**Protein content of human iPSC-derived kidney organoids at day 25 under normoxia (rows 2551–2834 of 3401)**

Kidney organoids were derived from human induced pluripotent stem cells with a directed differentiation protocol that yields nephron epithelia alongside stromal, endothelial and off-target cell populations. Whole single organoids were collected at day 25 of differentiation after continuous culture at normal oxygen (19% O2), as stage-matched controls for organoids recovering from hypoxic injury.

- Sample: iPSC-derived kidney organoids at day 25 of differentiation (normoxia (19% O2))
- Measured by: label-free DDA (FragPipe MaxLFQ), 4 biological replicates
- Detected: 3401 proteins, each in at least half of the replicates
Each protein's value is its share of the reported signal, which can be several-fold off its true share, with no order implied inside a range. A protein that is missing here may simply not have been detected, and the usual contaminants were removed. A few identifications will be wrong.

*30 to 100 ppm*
AARSD1 (Alanyl-tRNA editing protein Aarsd1); ABAT (4-aminobutyrate aminotransferase, mitochondrial); ACAA1 (3-ketoacyl-CoA thiolase, peroxisomal); ACBD3 (Golgi resident protein GCP60); ADAMTS1 (A disintegrin and metalloproteinase with thrombospondin motifs 1); AGA (N(4)-(beta-N-acetylglucosaminyl)-L-asparaginase); AGL (Glycogen debranching enzyme); AGO2 (Protein argonaute-2); AKAP8 (A-kinase anchor protein 8); AP3M1 (AP-3 complex subunit mu-1); APIP (Methylthioribulose-1-phosphate dehydratase); ARHGAP17 (Rho GTPase-activating protein 17); ARHGAP28 (Rho GTPase-activating protein 28); ARHGEF7 (Rho guanine nucleotide exchange factor 7); ARID2 (AT-rich interactive domain-containing protein 2); ARL1 (ADP-ribosylation factor-like protein 1); ARL2 (ADP-ribosylation factor-like protein 2); ARSA (Arylsulfatase A); ATRX (Transcriptional regulator ATRX); BABAM1 (BRISC and BRCA1-A complex member 1); BCAT1 (Branched-chain-amino-acid aminotransferase, cytosolic).
BCKDHA (2-oxoisovalerate dehydrogenase subunit alpha, mitochondrial); BHMT (Betaine--homocysteine S-methyltransferase 1); BRD2 (Bromodomain-containing protein 2); BROX (BRO1 domain-containing protein BROX); C5orf24 (UPF0461 protein C5orf24); CARS1 (Cysteine--tRNA ligase, cytoplasmic); CCDC22 (Coiled-coil domain-containing protein 22); CCDC8 (Coiled-coil domain-containing protein 8); CHMP3 (Charged multivesicular body protein 3); CNRIP1 (CB1 cannabinoid receptor-interacting protein 1); COA5 (Cytochrome c oxidase assembly factor 5); COL11A1 (Collagen alpha-1(XI) chain); COL21A1 (Collagen alpha-1(XXI) chain); COL9A2 (Collagen alpha-2(IX) chain); COQ9 (Ubiquinone biosynthesis protein COQ9, mitochondrial); CPOX (Oxygen-dependent coproporphyrinogen-III oxidase, mitochondrial); CPT2 (Carnitine O-palmitoyltransferase 2, mitochondrial); CRB2 (Protein crumbs homolog 2); CREBBP (CREB-binding protein); CRMP1 (Dihydropyrimidinase-related protein 1); CRYAB (Alpha-crystallin B chain).
CSK (Tyrosine-protein kinase CSK); CSTF2T (Cleavage stimulation factor subunit 2 tau variant); CTCF (Transcriptional repressor CTCF); CTHRC1 (Collagen triple helix repeat-containing protein 1); CUL4B (Cullin-4B); CYB5R1 (NADH-cytochrome b5 reductase 1); CYTH2 (Cytohesin-2); DAXX (Death domain-associated protein 6); DCPS (m7GpppX diphosphatase); DGLUCY (D-glutamate cyclase, mitochondrial); DHRS7 (Dehydrogenase/reductase SDR family member 7); DHX38 (Pre-mRNA-splicing factor ATP-dependent RNA helicase PRP16); DNAJC17 (DnaJ homolog subfamily C member 17); DNAJC3 (DnaJ homolog subfamily C member 3); DNASE2 (Deoxyribonuclease-2-alpha); DNMT1 (DNA (cytosine-5)-methyltransferase 1); DOCK1 (Dedicator of cytokinesis protein 1); DSP (Desmoplakin); EBNA1BP2 (Probable rRNA-processing protein EBP2); EFEMP1 (EGF-containing fibulin-like extracellular matrix protein 1); EHMT1 (Histone-lysine N-methyltransferase EHMT1).
EIF2AK2 (Interferon-induced, double-stranded RNA-activated protein kinase); EIF2B1 (Translation initiation factor eIF2B subunit alpha); ELMO2 (Engulfment and cell motility protein 2); EMC1 (ER membrane protein complex subunit 1); ENDOD1 (Endonuclease domain-containing 1 protein); EPHA4 (Ephrin type-A receptor 4); EPHX1 (Epoxide hydrolase 1); EXOC4 (Exocyst complex component 4); EXOSC1 (Exosome complex component CSL4); EXOSC10 (Exosome complex component 10); FKBP8 (Peptidyl-prolyl cis-trans isomerase FKBP8); FMO1 (Flavin-containing monooxygenase 1); FNBP4 (Formin-binding protein 4); FNTA (Protein farnesyltransferase/geranylgeranyltransferase type-1 subunit alpha); GAPVD1 (GTPase-activating protein and VPS9 domain-containing protein 1); GLUL (Glutamine synthetase); GNA13 (Guanine nucleotide-binding protein subunit alpha-13); GNG5 (Guanine nucleotide-binding protein G(I)/G(S)/G(O) subunit gamma-5); GOLGA2 (Golgin subfamily A member 2); GOLGA3 (Golgin subfamily A member 3); GPALPP1 (GPALPP motifs-containing protein 1).
GRIPAP1 (GRIP1-associated protein 1); HMCN1 (Hemicentin-1); HMOX2 (Heme oxygenase 2); HNMT (Histamine N-methyltransferase); HOMER3 (Homer protein homolog 3); HSD17B8 ((3R)-3-hydroxyacyl-CoA dehydrogenase); HSPA12B (Heat shock 70 kDa protein 12B); IAH1 (Isoamyl acetate-hydrolyzing esterase 1 homolog); IFT25 (Intraflagellar transport protein 25 homolog); INF2 (Inverted formin-2); ISY1 (Pre-mRNA-splicing factor ISY1 homolog); ITIH5 (Inter-alpha-trypsin inhibitor heavy chain H5); ITM2C (Integral membrane protein 2C); KMT2A (Histone-lysine N-methyltransferase 2A); LCMT1 (Leucine carboxyl methyltransferase 1); LIMD1 (LIM domain-containing protein 1); LIN28B (Protein lin-28 homolog B); LMAN2L (VIP36-like protein); LONP1 (Lon protease homolog, mitochondrial); MANBA (Beta-mannosidase); MAP1A (Microtubule-associated protein 1A).
MAP2K1 (Dual specificity mitogen-activated protein kinase kinase 1); MAPK8IP3 (C-Jun-amino-terminal kinase-interacting protein 3); MEAF6 (Chromatin modification-related protein MEAF6); MEX3A (RNA-binding protein MEX3A); MLLT11 (Protein AF1q); MPHOSPH10 (U3 small nucleolar ribonucleoprotein protein MPP10); MRPL39 (Large ribosomal subunit protein mL39); MRPL41 (Large ribosomal subunit protein mL41); MRPL43 (Large ribosomal subunit protein mL43); MRPS16 (Small ribosomal subunit protein bS16m); MTFR1L (Mitochondrial fission regulator 1-like); MTX1 (Metaxin-1); MVB12A (Multivesicular body subunit 12A); MYBBP1A (Myb-binding protein 1A); NAA50 (N-alpha-acetyltransferase 50); NAPG (Gamma-soluble NSF attachment protein); NCAPD2 (Condensin complex subunit 1); NDUFA11 (NADH dehydrogenase [ubiquinone] 1 alpha subcomplex subunit 11); NDUFA6 (NADH dehydrogenase [ubiquinone] 1 alpha subcomplex subunit 6); NDUFA7 (NADH dehydrogenase [ubiquinone] 1 alpha subcomplex subunit 7); NDUFAF4 (NADH dehydrogenase [ubiquinone] 1 alpha subcomplex assembly factor 4).
NFKB1 (Nuclear factor NF-kappa-B p105 subunit); NHEJ1 (Non-homologous end-joining factor 1); NRF1 (Nuclear respiratory factor 1); NT5C2 (Cytosolic purine 5'-nucleotidase); NUBP2 (Cytosolic Fe-S cluster assembly factor NUBP2); NUFIP2 (FMR1-interacting protein NUFIP2); NUP153 (Nuclear pore complex protein Nup153); NUP54 (Nucleoporin p54); NXF1 (Nuclear RNA export factor 1); OCIAD2 (OCIA domain-containing protein 2); OGA (Protein O-GlcNAcase); OLFML3 (Olfactomedin-like protein 3); OSGEP (tRNA N6-adenosine threonylcarbamoyltransferase); OXR1 (Oxidation resistance protein 1); P4HA2 (Prolyl 4-hydroxylase subunit alpha-2); PAK4 (Serine/threonine-protein kinase PAK 4); PGGHG (Protein-glucosylgalactosylhydroxylysine glucosidase); PKLR (Pyruvate kinase PKLR); PKN2 (Serine/threonine-protein kinase N2); PMPCB (Mitochondrial-processing peptidase subunit beta); POGLUT2 (Protein O-glucosyltransferase 2).
POLR1D (DNA-directed RNA polymerases I and III subunit RPAC2); PPCS (Phosphopantothenate--cysteine ligase); PPFIBP1 (Liprin-beta-1); PPIE (Peptidyl-prolyl cis-trans isomerase E); PPP1R10 (Serine/threonine-protein phosphatase 1 regulatory subunit 10); PPP1R2 (Protein phosphatase inhibitor 2); PPP6R3 (Serine/threonine-protein phosphatase 6 regulatory subunit 3); PRKAB1 (5'-AMP-activated protein kinase subunit beta-1); PRPF3 (U4/U6 small nuclear ribonucleoprotein Prp3); PRPS2 (Ribose-phosphate pyrophosphokinase 2); RAB3GAP2 (Rab3 GTPase-activating protein non-catalytic subunit); RANBP9 (Ran-binding protein 9); RAP1GDS1 (Rap1 GTPase-GDP dissociation stimulator 1); RBBP9 (Serine hydrolase RBBP9); RBM15 (RNA-binding protein 15); RBM26 (RNA-binding protein 26); RBM33 (RNA-binding protein 33); RBM4B (RNA-binding protein 4B); RCOR3 (REST corepressor 3); RER1 (Protein RER1); RFC2 (Replication factor C subunit 2).
RHOT2 (Mitochondrial Rho GTPase 2); RNF113A (E3 ubiquitin-protein ligase RNF113A); RPL26L1 (Ribosomal protein uL24-like); RRP15 (RRP15-like protein); SBSPON (Somatomedin-B and thrombospondin type-1 domain-containing protein); SCAF11 (Protein SCAF11); SCAF8 (SR-related and CTD-associated factor 8); SFXN3 (Sideroflexin-3); SH3PXD2B (SH3 and PX domain-containing protein 2B); SMARCA2 (SWI/SNF-related matrix-associated actin-dependent regulator of chromatin subfamily A member 2); SMIM20 (Small integral membrane protein 20); SORBS1 (Sorbin and SH3 domain-containing protein 1); SPC24 (Kinetochore protein Spc24); SRP19 (Signal recognition particle 19 kDa protein); SRR (Serine racemase); SS18 (Protein SSXT); STX5 (Syntaxin-5); SULT1A1 (Sulfotransferase 1A1); SUPT4H1 (Transcription elongation factor SPT4); SYAP1 (Synapse-associated protein 1); TBCC (Tubulin-specific chaperone C).
TBCE (Tubulin-specific chaperone E); TFRC (Transferrin receptor protein 1); THOC2 (THO complex subunit 2); THOC3 (THO complex subunit 3); THSD4 (Thrombospondin type-1 domain-containing protein 4); TIMM50 (Mitochondrial import inner membrane translocase subunit TIM50); TIMM8B (Mitochondrial import inner membrane translocase subunit Tim8 B); TMX1 (Thioredoxin-related transmembrane protein 1); TRIM33 (E3 ubiquitin-protein ligase TRIM33); TSC22D2 (TSC22 domain family protein 2); TSPAN3 (Tetraspanin-3); TYMS (Thymidylate synthase); UBL4A (Ubiquitin-like protein 4A); URI1 (Unconventional prefoldin RPB5 interactor 1); USP47 (Ubiquitin carboxyl-terminal hydrolase 47); VMA22 (Vacuolar ATPase assembly protein VMA22); WASL (Actin nucleation-promoting factor WASL); WDR11 (WD repeat-containing protein 11); YES1 (Tyrosine-protein kinase Yes); ZMYND8 (MYND-type zinc finger-containing chromatin reader ZMYND8); ZNF148 (Zinc finger protein 148).
ZNF22 (Zinc finger protein 22); ZPR1 (Zinc finger protein ZPR1).

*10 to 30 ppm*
ACP3 (Prostatic acid phosphatase); AHCTF1 (Protein ELYS); ATL3 (Atlastin-3); BID (BH3-interacting domain death agonist); C9orf78 (Splicing factor C9orf78); CAPS (Calcyphosin); CDK6 (Cyclin-dependent kinase 6); CHID1 (Chitinase domain-containing protein 1); CROCC (Rootletin); CRYZL1 (Quinone oxidoreductase-like protein 1); DERL1 (Derlin-1); DHFR (Dihydrofolate reductase); DNAJA3 (DnaJ homolog subfamily A member 3, mitochondrial); DNAJC5 (DnaJ homolog subfamily C member 5); DRG2 (Developmentally-regulated GTP-binding protein 2); ECHDC1 (Ethylmalonyl-CoA decarboxylase); EDC3 (Enhancer of mRNA-decapping protein 3); EXOC7 (Exocyst complex component 7); FBXO2 (F-box only protein 2); FHL3 (Four and a half LIM domains protein 3); FUCA1 (Tissue alpha-L-fucosidase); GIPC1 (PDZ domain-containing protein GIPC1); GLS (Glutaminase kidney isoform, mitochondrial); GON7 (EKC/KEOPS complex subunit GON7); GPD2 (Glycerol-3-phosphate dehydrogenase, mitochondrial); GTF3C3 (General transcription factor 3C polypeptide 3); LACTB2 (Endoribonuclease LACTB2); LHPP (Phospholysine phosphohistidine inorganic pyrophosphate phosphatase); LNPEP (Leucyl-cystinyl aminopeptidase); LRRC1 (Leucine-rich repeat-containing protein 1).
METTL26 (Methyltransferase-like 26); MICAL1 ([F-actin]-monooxygenase MICAL1); MKRN2 (E3 ubiquitin-protein ligase makorin-2); MPG (DNA-3-methyladenine glycosylase); MRPS31 (Small ribosomal subunit protein mS31); NAA10 (N-alpha-acetyltransferase 10); NCAPH (Condensin complex subunit 2); NEBL (Nebulette); NFU1 (NFU1 iron-sulfur cluster scaffold homolog, mitochondrial); NMNAT1 (Nicotinamide/nicotinic acid mononucleotide adenylyltransferase 1); NPEPL1 (Probable aminopeptidase NPEPL1); NRBP1 (Nuclear receptor-binding protein); PAM16 (Mitochondrial import inner membrane translocase subunit TIM16); PCYT2 (Ethanolamine-phosphate cytidylyltransferase); POGLUT1 (Protein O-glucosyltransferase 1); POLB (DNA polymerase beta); POLE3 (DNA polymerase epsilon subunit 3); POLR2I (DNA-directed RNA polymerase II subunit RPB9); POLR3C (DNA-directed RNA polymerase III subunit RPC3); PPP1R18 (Phostensin); RAB3D (Ras-related protein Rab-3D); RAB8A (Ras-related protein Rab-8A); RABL3 (Rab-like protein 3); RABL6 (Rab-like protein 6); RMDN1 (Regulator of microtubule dynamics protein 1); RNF7 (RING-box protein 2); RPL36A (Large ribosomal subunit protein eL42); RRAS (Ras-related protein R-Ras); RSRC2 (Arginine/serine-rich coiled-coil protein 2); SAMD1 (Sterile alpha motif domain-containing protein 1).
SENP3 (Sentrin-specific protease 3); SLC25A13 (Electrogenic aspartate/glutamate antiporter SLC25A13, mitochondrial); SNX9 (Sorting nexin-9); SRPRA (Signal recognition particle receptor subunit alpha); STAG2 (Cohesin subunit SA-2); TMEM9 (Proton-transporting V-type ATPase complex assembly regulator TMEM9); TTC9C (Tetratricopeptide repeat protein 9C); USP48 (Ubiquitin carboxyl-terminal hydrolase 48); USP9X (Ubiquitin carboxyl-terminal hydrolase 9X); WAC (WW domain-containing adapter protein with coiled-coil); ZNF768 (Zinc finger protein 768); ZW10 (Centromere/kinetochore protein zw10 homolog).